== SAOUHSC_00950 Esterase family protein, Staphylococcus aureus [Q2FZQ0] ==

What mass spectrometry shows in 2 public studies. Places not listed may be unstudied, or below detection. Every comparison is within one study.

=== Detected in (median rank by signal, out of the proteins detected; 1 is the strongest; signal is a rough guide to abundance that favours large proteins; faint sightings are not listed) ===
cultured cells [no. 890 of 1500 (2 studies, 750 to 1000)]

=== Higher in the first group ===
ciprofloxacin-resistant Staphylococcus aureus (strain NCTC 8325 background); A549 cell infection environment vs TSB medium: 4.8x (n=3)

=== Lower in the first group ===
ciprofloxacin-resistant Staphylococcus aureus (strain NCTC 8325 background) vs ciprofloxacin-sensitive Staphylococcus aureus (strain NCTC 8325 background); ciprofloxacin-resistant vs ciprofloxacin-sensitive strain, both in TSB medium: 6.8x (n=3)